Mus musculus Rasa1, RAS p21 protein activator 1

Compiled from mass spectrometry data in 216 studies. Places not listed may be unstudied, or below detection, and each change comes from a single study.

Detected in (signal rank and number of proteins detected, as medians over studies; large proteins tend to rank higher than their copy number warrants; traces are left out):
- cortical astrocytes: no. 1000 of 6500 (1 study)
- NSC-34 cells: no. 1100 of 6300 (1 study)
- primary myoblasts: no. 1000 of 5000 (2 studies, 510 to 1500)
- lung fibroblasts: no. 1200 of 7100 (1 study)
- LLC cells: no. 1300 of 5500 (1 study)
- C2C12 cells: no. 1400 of 6100 (2 studies, 1300 to 1400)
- lymph node T cells: no. 1500 of 7000 (1 study)
- RAW264.7 cells (Mus musculus with Streptococcus suis): no. 950 of 2800 (1 study)
- oocytes: no. 1100 of 3700 (2 studies, 620 to 1600)
- fibroblasts: no. 1600 of 7900 (1 study)
- neocortex: no. 1400 of 5100 (1 study)
- liver endothelial cells: no. 1300 of 4100 (1 study)
- full-grown oocytes: no. 1300 of 4200 (1 study)
- bone marrow-derived macrophages: no. 1600 of 6200 (4 studies, 1200 to 2200)
- podocytes: no. 1800 of 7400 (1 study)
- mini-oocytes: no. 1600 of 6000 (1 study)
- cortical neurons: no. 1700 of 6500 (4 studies, 1500 to 2100)
- activated B cells: no. 1900 of 7800 (2 studies, 1200 to 2600)
- glomeruli: no. 2100 of 9700 (1 study)
- thalamus: no. 2000 of 8800 (1 study)
- oocytes and preimplantation embryos: no. 1200 of 2600 (1 study)
- skin fibroblasts: no. 1800 of 5400 (1 study)
- N9 microglia: no. 1900 of 6300 (1 study)
- testis: no. 2000 of 6600 (4 studies, 470 to 2200)
- primary neurons: no. 2400 of 9200 (1 study)
- preosteoclasts: no. 1900 of 5600 (1 study)
- embryonic cerebral cortex: no. 2000 of 6200 (2 studies, 2000 to 2100)
- induced regulatory T cells: no. 1600 of 3800 (1 study)
- somites: no. 2300 of 7500 (1 study)
- MH22a cells: no. 2100 of 6300 (1 study)
- gonadal white adipocytes: no. 2300 of 7600 (1 study)
- Th2 cells: no. 2200 of 7200 (2 studies, 500 to 4000)
- Th17 cells: no. 2100 of 6000 (1 study)
- nucleus accumbens: no. 2000 of 5400 (1 study)
- cerebral cortex: no. 2300 of 7000 (3 studies, 1900 to 4500)
- morula: no. 1600 of 3300 (1 study)
- prefrontal cortex: no. 2300 of 6200 (3 studies, 2200 to 3300)
- bEnd.3 cells: no. 2100 of 5600 (1 study)
- cultured microglia: no. 2400 of 7000 (1 study)
- cultured hippocampal neurons: no. 1900 of 4400 (1 study)
- B16 cells: no. 2200 of 5600 (1 study)
- olfactory bulb: no. 2100 of 4800 (2 studies, 1900 to 2300)
- kidney glomerulus: no. 2900 of 8800 (1 study)
- embryonic fibroblasts: no. 2500 of 6500 (10 studies, middle half 2100 to 3100)
- anterior presomitic mesoderm: no. 2700 of 7500 (1 study)
- hippocampal neurons: no. 2700 of 7300 (2 studies, 2500 to 2800)
- forebrain: no. 2700 of 7600 (1 study)
- CD4+ T cells: no. 2600 of 7100 (4 studies, 1600 to 3600)
- hippocampus: no. 2400 of 5800 (17 studies, middle half 1600 to 2600)
- IMG microglial cells: no. 2800 of 7700 (2 studies, 2100 to 3400)
- liver sinusoidal endothelial cells: no. 2600 of 6500 (1 study)
- LM3 cells: no. 2400 of 5800 (1 study)
- B cells: no. 2700 of 6800 (2 studies, 1200 to 4100)
- CD8+ T cells: no. 2800 of 7200 (4 studies, 1600 to 4200)
- dentate gyrus: no. 2200 of 4700 (1 study)
- cortical cultures (Mus musculus with Human alphaherpesvirus 1): no. 2100 of 4100 (1 study)
- nucleus pulposus: no. 2100 of 4300 (1 study)
- posterior presomitic mesoderm: no. 2900 of 7400 (1 study)
- brain: no. 2600 of 6000 (20 studies, middle half 2200 to 3200)
- cytotoxic T cells: no. 2800 of 6600 (5 studies, 2600 to 3300)
- striatum: no. 2600 of 5800 (4 studies, 2300 to 3400)
- pancreatic islets: no. 2600 of 5900 (3 studies, 1400 to 3800)
- mixed forebrain culture: no. 2000 of 3300 (1 study)
- cortex: no. 2500 of 5400 (2 studies, 2400 to 2700)
- midbrain: no. 2500 of 5100 (1 study)
- KPK cells: no. 2200 of 3700 (1 study)
- head: no. 2800 of 5800 (1 study)
- Ba/F3 cells: no. 2700 of 5300 (2 studies, 2400 to 3000)
- BV-2 cells: no. 3100 of 7100 (2 studies, 3000 to 3200)
- embryo: no. 2800 of 5700 (1 study)
- cerebellum: no. 3100 of 6700 (2 studies, 3000 to 3100)
- cortical cultures: no. 2500 of 4200 (1 study)
- NIH-3T3 cells: no. 2800 of 5400 (2 studies, 2700 to 2900)
- glomerular endothelial cells: no. 2400 of 4000 (1 study)
- heart: no. 2900 of 5700 (8 studies, middle half 2500 to 3400)
- T cells: no. 3100 of 6100 (1 study)
- hypothalamus: no. 3100 of 6200 (4 studies, 2200 to 3600)
- brown adipose tissue: no. 2700 of 4700 (1 study)
- thoracic aorta: no. 3600 of 7900 (1 study)
- mast cells: no. 3300 of 6600 (1 study)
- Hoxb8-derived macrophages: no. 2900 of 5100 (2 studies, 2800 to 3000)
- reprogrammed hepatocytes: no. 2500 of 3800 (1 study)
- AML cells: no. 3100 of 5600 (1 study)
- hematopoietic progenitor cells: no. 3300 of 6600 (1 study)
- retina: no. 2800 of 4600 (2 studies, 2400 to 3200)
- cancer-associated fibroblasts: no. 3100 of 5500 (1 study)
- spleen: no. 3500 of 7000 (6 studies, 1900 to 4400)
- brain endothelial cells: no. 3200 of 5800 (2 studies, 2800 to 3600)
- blood progenitor cells: no. 3800 of 8300 (1 study)
- embryonic stem cells: no. 3100 of 5300 (7 studies, 2700 to 4100)
- cortico-hippocampal neurons: no. 2700 of 4000 (1 study)
- lung: no. 3400 of 6300 (9 studies, middle half 2900 to 3700)
- adipose tissue: no. 3500 of 6500 (1 study)
- thymus: no. 3900 of 8000 (1 study)
- AML12 cells: no. 2800 of 4100 (1 study)
- kidney: no. 3800 of 7500 (4 studies, 2500 to 4100)
- MIN6 cells: no. 4000 of 8300 (1 study)
- blood myeloid cells: no. 3400 of 6000 (1 study)
- Hoxb8 progenitor cells: no. 3100 of 4800 (1 study)
- ML-1 cells: no. 3700 of 7000 (1 study)
- spinal cord stem cell cultures: no. 3200 of 4900 (1 study)
- bone marrow: no. 3900 of 7600 (2 studies, 3700 to 4200)
- stomach: no. 4000 of 7700 (3 studies, 3300 to 4300)
- Hepa 1-6 cells: no. 3100 of 4500 (1 study)
- liver: no. 3800 of 6500 (16 studies, middle half 3400 to 4000)
- spleen B cells: no. 3600 of 5900 (2 studies, 3600 to 3700)
- pancreas: no. 3400 of 5300 (2 studies, 1700 to 5100)
- small intestine: no. 3400 of 5200 (1 study)
- microglia: no. 3900 of 6700 (2 studies)
- gastruloids: no. 3400 of 5000 (1 study)
- iKras PDAC cells: no. 3500 of 5100 (1 study)
- peritoneal macrophages: no. 4100 of 6800 (1 study)
- gonadal adipose tissue: no. 4000 of 6400 (1 study)
- intestine: no. 4500 of 8000 (1 study)
- large intestine: no. 4300 of 7300 (1 study)
- subcutaneous white adipose tissue: no. 4000 of 6100 (1 study)
- distal colon: no. 4100 of 6000 (1 study)
- hepatoma cells: no. 5000 of 8600 (1 study)
- splenic red pulp macrophages: no. 4300 of 6400 (1 study)
- neural progenitor cells: no. 4400 of 6300 (1 study)
- colon: no. 5100 of 7500 (1 study)

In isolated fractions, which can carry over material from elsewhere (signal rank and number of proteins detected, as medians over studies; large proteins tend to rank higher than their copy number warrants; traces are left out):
- C2C12 cells, cytoplasm: no. 840 of 6900 (1 study)
- primary myoblasts, cytoplasm: no. 690 of 3800 (1 study)
- gonadal white adipocytes, culture medium: no. 1100 of 6900 (1 study)
- brain endothelial cells, extracellular vesicles: no. 1200 of 4900 (1 study)
- cerebral cortex, synaptoneurosomes: no. 1800 of 8600 (1 study)
- hippocampus, cytosol: no. 1900 of 7800 (1 study)

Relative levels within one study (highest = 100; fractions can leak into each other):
- cultured microglia 100, BV-2 cells 57, microglia 32
- brain 100, liver 54, kidney 49

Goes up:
- B cells purified from lymph nodes of adult C57BL/6 mice | anti-IgM + anti-CD40 + IL-4 (40 h) vs naive | 1.5x (n=3)
- B cells purified from lymph nodes of adult C57BL/6 mice | anti-IgM + IL-4 (40 h) vs naive | 1.8x (n=3)
- C2C12 mouse myoblast cells | Zbed6 knockout vs wild type | 2.2x
- CD8 T cells from spleen of mice | Ant2 knockout vs wild type | quantified only in Ant2 knockout (n=5)
- CD8+ T cells from wild-type mice | CD3/CD28 stimulation for 48 h vs not stimulated, Foxk1 knockout | 2.2x (n=4)
- mouse EPP2 pancreatic cancer cells with doxycycline-induced Cas9 | 50 nM rapamycin (40 h) vs DMSO in control cells | 1.6x (n=5)
- mouse EPP2 pancreatic cancer cells with doxycycline-induced Cas9 | Elp3 knockout vs control, both with 50 nM rapamycin | 1.6x (n=5)
- mouse EPP2 pancreatic cancer cells with doxycycline-induced Cas9 | 50 nM rapamycin (40 h) vs DMSO in Ctu1 knockout cells | 1.9x (n=5)
- mouse EPP2 pancreatic cancer cells with doxycycline-induced Cas9 | 50 nM rapamycin (40 h) vs DMSO in Elp3 knockout cells | 1.8x (n=5)
- mouse embryonic stem cell-derived gastruloids | 120 h vs 0 h | 1.5x (n=3)
- mouse kidney medullary (KM) cells | ethanol vs untreated, in wild-type cells | quantified only in WT EtOH (n=3)
- mouse kidney medullary (KM) cells | ethanol vs untreated, in Bbs4 knockout cells | quantified only in Bbs4 KO EtOH (n=3)
- distant normal liver tissue of mice with hepatocellular carcinoma | HCC recurrence vs no recurrence | 2.5x (n=7)
- allograft tumors of mouse melanoma cells grown in C57BL/6 mice | Ndufs4 knockout vs non-targeting control | 1.4x (n=4)

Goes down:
- kidney of C57BL/6J mice | 4 weeks vs 1 week of age | 1.6x (n=10)
- Slc33a1 knockout KPK mouse lung cancer cells | Slc33a1 knockout with empty vector vs Slc33a1 cDNA add-back | 1.3x (n=3)
- Lin-negative leukemia stem cells sorted from spleens of leukemic mice | Slc6a6 (TauT) knockout vs wild type | 2x (n=5)
- oocyte-like cells (mini-oocytes) induced in culture from mouse embryonic stem cells vs fully grown oocytes collected from ovaries of mice | 8F mini-oocytes (day 21) vs in vivo fully grown oocytes | 1.7x (n=3)
- primary myoblasts isolated from mouse gastrocnemius muscle and expanded in culture | ERK inhibitor (24 h) vs DMSO | 20x (n=3)
- in vitro polarised CD4+ T cells from spleen and lymph nodes of mice | pathogenic Th2 (TSLP + anti-GITR) vs classical Th2 polarisation, in HDAC1 knockout cells | 1.5x (n=4)

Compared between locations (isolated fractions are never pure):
- Mus musculus | hippocampus vs cerebral cortex | 1.9x higher (n=16)
- Mus musculus | kidney vs brain | 2.1x lower (n=2)
- Mus musculus | liver vs brain | 1.9x lower (n=2)
- Mus musculus | podocytes vs endothelial cells | 1.7x lower (n=5)